== Protein phosphatase PPM2 (PF3D7_1138500) in Plasmodium falciparum ==

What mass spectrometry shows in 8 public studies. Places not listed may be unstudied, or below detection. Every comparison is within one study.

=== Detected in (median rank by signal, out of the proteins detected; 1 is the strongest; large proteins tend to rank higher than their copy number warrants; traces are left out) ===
  stage V gametocytes; rank 310 of 2300 (1 study)
  cultured cells; rank 400 of 3800 (2 studies, 350 to 440)
  asexual blood stage (Plasmodium falciparum with Homo sapiens); rank 590 of 5900 (1 study)
  cultured cells (Plasmodium falciparum with Homo sapiens); rank 510 of 2500 (1 study)
  gametocytes; rank 690 of 4300 (1 study)

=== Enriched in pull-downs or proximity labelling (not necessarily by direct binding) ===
  streptavidin pull-downs from Plasmodium falciparum PfPhIL1-BirA-GFP blood-stage parasites vs streptavidin pull-downs from Plasmodium falciparum 3D7 blood-stage parasites | PhIL1-BirA-GFP with biotin vs wild-type 3D7 with biotin | 3.9× (n=2)
  streptavidin pull-downs from Plasmodium falciparum PfPhIL1-BirA-GFP blood-stage parasites, biotinylated peptide eluate vs streptavidin pull-downs from Plasmodium falciparum 3D7 blood-stage parasites, biotinylated peptide eluate | PhIL1-BirA-GFP with biotin vs wild-type 3D7 with biotin | 4.8× (n=2)
  streptavidin pull-downs from Plasmodium falciparum 3D7-iGP stage III gametocytes grown in human erythrocytes | SPM3-BirA*-GFP pull-down vs parental control pull-down | 2.4× (n=3)
  streptavidin pull-downs from schizont-stage Plasmodium falciparum NF54 parasites cultured in human erythrocytes | PfSAMS-GFP-BirA pull-down vs wild-type NF54 control pull-down | 22× (n=3)